## Proteins of native synovial fluid from horse fetlock joints

Synovial fluid was collected after death from fetlock (metacarpophalangeal and metatarsophalangeal) joints of Thoroughbred racehorses and mixed-breed horses, with joints graded for osteoarthritis severity. The fluid was treated with hyaluronidase, filtered and digested without any depletion step, then analysed by label-free LC-MS/MS. Synovial fluid is largely a filtrate of blood plasma, modified by proteins secreted by the synovial lining and released from cartilage.

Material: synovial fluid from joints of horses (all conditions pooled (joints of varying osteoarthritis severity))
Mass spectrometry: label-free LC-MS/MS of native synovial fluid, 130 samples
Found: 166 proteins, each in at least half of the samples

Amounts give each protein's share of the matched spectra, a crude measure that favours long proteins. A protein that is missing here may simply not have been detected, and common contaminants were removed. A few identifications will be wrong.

ALB (Albumin): 42%; TF (Serotransferrin): 5.2%; A2M (Alpha-2-macroglobulin): 2.8%; H9GZT5 (Ig-like domain-containing protein): 2.8%; C3 (Complement C3): 2.4%; SERPINA1 (Serpin family A member 1): 2%; FN1 (Fibronectin): 1.9%; LOC100050685 (Carboxylic ester hydrolase): 1.9%; IGHC1 (Immunoglobulin gamma 1 heavy chain constant region): 1.7%; GC (Vitamin D-binding protein): 1.4%; AHSG (Alpha-2-HS-glycoprotein): 1.4%; GSN (Gelsolin): 1.4%; LOC100059239 (C4a anaphylatoxin): 1.4%; SERPINC1 (Antithrombin-III): 1.2%; LOC100067869 (Haptoglobin): 1.1%, found in 128 of 130; IGL (Immmunoglobulin lambda light chain variable region): 1%.
hrg (Histidine-rich glycoprotein): 0.97%; CP (Ceruloplasmin): 0.94%; APOA1 (Apolipoprotein A-I): 0.88%; CFB (Complement factor B): 0.88%; CLU (Clusterin): 0.84%; HPX (Hemopexin): 0.8%, found in 129 of 130; O97641 (Fibrinogen A-alpha chain): 0.78%; F2 (Prothrombin): 0.76%; CFH (Complement factor H): 0.72%; IGHM (Ig mu chain C region): 0.69%; ACTB (Actin, cytoplasmic 1): 0.56%; THBS4 (Thrombospondin-4): 0.55%; FGG (Fibrinogen gamma chain): 0.55%; FETUB (Fetuin B): 0.55%; ITIH1 (Inter-alpha-trypsin inhibitor heavy chain H1): 0.52%; ITIH4 (Inter-alpha-trypsin inhibitor heavy chain 4): 0.52%.
APOH (Beta-2-glycoprotein 1): 0.51%; AFM (Afamin): 0.51%; KNG1 (Thiol proteinase inhibitor): 0.49%; ACAN (Aggrecan core protein): 0.48%, found in 125 of 130; ITIH2 (Inter-alpha-trypsin inhibitor heavy chain 2): 0.48%; COMP (Cartilage oligomeric matrix protein): 0.47%; C4BPA (Complement component 4 binding protein alpha): 0.44%; F6VTD3 (SMB domain-containing protein): 0.39%; PLG (Plasminogen): 0.37%; F6V5H1 (Ig-like domain-containing protein): 0.37%; APOA4 (Apolipoprotein A-IV): 0.35%; AMBP (Protein AMBP): 0.35%; A0A9L0RX39 (Ig-like domain-containing protein): 0.33%; ECM1 (Extracellular matrix protein 1): 0.29%; C5 (Complement C5): 0.25%; SERPIND1 (Serpin family D member 1): 0.23%.
CFI (Complement factor I): 0.22%; SERPINF1 (Serpin family F member 1): 0.22%; LRG1 (Leucine rich alpha-2-glycoprotein 1): 0.22%; A0A9L0RUW3 (Ig-like domain-containing protein): 0.21%, found in 92 of 130; APOB (Apolipoprotein B): 0.21%, found in 115 of 130; VTN (Vitronectin): 0.2%; DCN (Decorin): 0.2%, found in 110 of 130; CLEC3B (C-type lectin domain family 3 member B): 0.2%; HBB (Hemoglobin subunit beta): 0.19%, found in 127 of 130; PON1 (Paraoxonase): 0.19%; HBA (Hemoglobin subunit alpha): 0.19%, found in 125 of 130; Q7M2U4 (Fibrinogen alpha chain): 0.18%; C9 (Complement component C9): 0.17%, found in 107 of 130; C7 (Complement component C7): 0.17%, found in 129 of 130; IL1RAP (Interleukin-1 receptor accessory protein): 0.17%; AZGP1 (Zinc-alpha-2-glycoprotein): 0.16%.
SERPINF2 (Serpin family F member 2): 0.16%; SERPING1 (Serpin family G member 1): 0.15%; LOC106782960 (Carboxylic ester hydrolase): 0.15%, found in 97 of 130; LUM (Lumican): 0.15%; TMSB4 (Thymosin beta-4): 0.15%, found in 129 of 130; APOA2 (Apolipoprotein A-II): 0.14%; RBP4 (Retinol-binding protein 4): 0.14%; ADIB (Adiponectin B): 0.13%; VIM (Vimentin): 0.13%, found in 96 of 130; PCOLCE (Procollagen C-endopeptidase enhancer): 0.13%; PLTP (Phospholipid transfer protein): 0.12%, found in 128 of 130; JCHAIN (Joining chain of multimeric IgA and IgM): 0.12%; Spi2-10 (Alpha-1-antitrypsin): 0.11%; SERPINA3 (Serpin family A member 3): 0.11%; FBLN1 (Fibulin-1): 0.11%, found in 111 of 130; G6PC1 (Amine oxidase): 0.11%, found in 125 of 130.
F12 (Coagulation factor XII): 0.1%, found in 122 of 130; Spi2-14 (Alpha-1-antitrypsin): 0.1%, found in 120 of 130; SERPINA6 (Corticosteroid-binding globulin): 0.093%, found in 126 of 130; Spi2-5 (Alpha-1-antitrypsin): 0.093%, found in 120 of 130; CPB2 (Carboxypeptidase B2): 0.092%; ENO1 (phosphopyruvate hydratase): 0.091%, found in 87 of 130; A0A5F5PFM7 (Ig-like domain-containing protein): 0.09%; LOC100061763 (Pregnancy zone protein): 0.085%, found in 88 of 130; LCP1 (Lymphocyte cytosolic protein 1): 0.085%, found in 103 of 130; PRDX1 (Peroxiredoxin-1): 0.08%, found in 94 of 130; CST3 (Cystatin C): 0.077%, found in 119 of 130; YWHAZ (Tyrosine 3-monooxygenase/tryptophan 5-monooxygenase activation protein zeta): 0.073%, found in 114 of 130; LOC100072592 (Purine nucleoside phosphorylase): 0.073%, found in 92 of 130; A0A9L0TTZ9 (Ig-like domain-containing protein): 0.072%; IGFBP6 (Insulin-like growth factor-binding protein 6): 0.072%, found in 119 of 130; LDHA (L-lactate dehydrogenase): 0.07%, found in 100 of 130.
B2M (Beta-2-microglobulin): 0.066%, found in 128 of 130; TPI1 (Triosephosphate isomerase): 0.065%, found in 82 of 130; HAPLN1 (Hyaluronan and proteoglycan link protein 1): 0.064%, found in 93 of 130; PFN1 (Profilin): 0.063%, found in 123 of 130; GAPDH (Glyceraldehyde-3-phosphate dehydrogenase): 0.059%, found in 93 of 130; C8B (Complement component C8 beta chain): 0.058%, found in 104 of 130; HABP2 (Factor VII-activating protease): 0.058%, found in 111 of 130; C8G (TNF receptor associated factor 2): 0.057%, found in 116 of 130; NPC2 (NPC intracellular cholesterol transporter 2): 0.057%, found in 116 of 130; FMOD (Fibromodulin): 0.056%, found in 96 of 130; C8A (Complement C8 alpha chain): 0.055%, found in 109 of 130; PEBP1 (Phosphatidylethanolamine-binding protein 1): 0.055%, found in 89 of 130; C1QA (Complement C1q subcomponent subunit A): 0.055%, found in 114 of 130; TTR (Transthyretin): 0.054%, found in 111 of 130; PKM (Pyruvate kinase): 0.053%, found in 74 of 130; MSN (Moesin): 0.053%, found in 76 of 130.
LTF (Lactotransferrin): 0.05%, found in 128 of 130; SOD3 (Superoxide dismutase): 0.05%, found in 97 of 130; APOD (Apolipoprotein D): 0.049%, found in 120 of 130; TXN (Thioredoxin): 0.046%, found in 102 of 130; CD5L (CD5 molecule like): 0.046%, found in 112 of 130; HSPA8 (Heat shock cognate 71 kDa protein): 0.045%, found in 92 of 130; O97677 (Transferrin): 0.045%, found in 122 of 130; A0A3Q2LBP6 (Complement factor D): 0.044%, found in 104 of 130; YWHAB (Tyrosine 3-monooxygenase/tryptophan 5-monooxygenase activation protein beta): 0.043%, found in 85 of 130; F6Z4A7 (Ig-like domain-containing protein): 0.043%, found in 104 of 130; A0A9L0R1T4 (Cystatin domain-containing protein): 0.043%, found in 93 of 130; SPP1 (Secreted phosphoprotein 1): 0.043%, found in 97 of 130; UBB (Polyubiquitin-B): 0.041%, found in 100 of 130; EFEMP1 (EGF-containing fibulin-like extracellular matrix protein 1): 0.04%, found in 100 of 130; CFL1 (Cofilin 1): 0.04%, found in 76 of 130; TGFBI (Transforming growth factor-beta-induced protein ig-h3): 0.04%, found in 89 of 130.
CFP (Complement factor properdin): 0.04%, found in 101 of 130; SERPINA10 (Serpin family A member 10): 0.038%, found in 106 of 130; A0A1S6YBX5 (Galectin): 0.037%, found in 78 of 130; CD14 (Monocyte differentiation antigen CD14): 0.036%, found in 97 of 130; A0A5F5PZ33 (Immunoglobulin V-set domain-containing protein): 0.034%, found in 121 of 130; C1QB (Adiponectin A): 0.033%, found in 94 of 130; A0A9L0RVT4 (CN hydrolase domain-containing protein): 0.033%, found in 105 of 130; BPIFA2 (BPI fold containing family A member 2): 0.032%, found in 78 of 130; CDADC1 (Cytidine and dCMP deaminase domain-containing protein 1): 0.032%, found in 113 of 130; PROS1 (Vitamin K-dependent protein S): 0.031%, found in 95 of 130; C2 (Complement C2): 0.03%, found in 85 of 130; A0A3Q2I2H1 (Ig-like domain-containing protein): 0.029%, found in 90 of 130; C1S (Complement C1s subcomponent): 0.029%, found in 83 of 130; FAM185A (Family with sequence similarity 185 member A): 0.028%, found in 123 of 130; AKR1A1 (Aldo-keto reductase family 1 member A1): 0.028%, found in 70 of 130; ALDOA (Fructose-bisphosphate aldolase): 0.028%, found in 83 of 130.
CYTL1 (Cytokine like 1): 0.027%, found in 78 of 130; LRRFIP1 (LRR binding FLII interacting protein 1): 0.025%, found in 101 of 130; MYOC (Myocilin): 0.025%, found in 70 of 130; COL6A3 (Collagen alpha-3(VI) chain): 0.025%, found in 83 of 130; MRC2 (C-type mannose receptor 2): 0.024%, found in 86 of 130; ARHGDIA (Rho GDP-dissociation inhibitor 1): 0.022%, found in 71 of 130; TUBA1A (Tubulin alpha chain): 0.022%, found in 65 of 130; A0A5F5PTR6 (Ig-like domain-containing protein): 0.019%, found in 74 of 130; S100A4 (Protein S100): 0.018%, found in 77 of 130; APOE (Apolipoprotein E): 0.018%, found in 70 of 130; H2AC8 (Histone H2B): 0.017%, found in 68 of 130; ADID (Adiponectin D): 0.017%, found in 74 of 130; P02801 (Metallothionein-1B): 0.017%, found in 75 of 130; LOC106783161 (Sushi domain-containing protein): 0.016%, found in 72 of 130; A0A3Q2H306 (Ig-like domain-containing protein): 0.016%, found in 72 of 130; VCAN (Versican core protein): 0.015%, found in 70 of 130.
CDH13 (Cadherin-13): 0.014%, found in 68 of 130; KLKB1 (Kallikrein B1): 0.014%, found in 66 of 130; COL1A1 (Collagen type I alpha 1 chain): 0.014%, found in 66 of 130; PCSK1N (Proprotein convertase subtilisin/kexin type 1 inhibitor): 0.014%, found in 67 of 130; ACTA2 (Actin alpha 2, smooth muscle): 0.013%, found in 67 of 130; LOC100053249 (glutathione transferase): 0.013%, found in 65 of 130.

Albumin and other plasma proteins such as serotransferrin, alpha-2-macroglobulin, complement C3 and immunoglobulins head the list, as expected for a plasma ultrafiltrate. Joint-derived matrix proteins, including aggrecan, cartilage oligomeric matrix protein, thrombospondin-4 and fibronectin, are also well represented. Joints of all osteoarthritis grades are pooled here.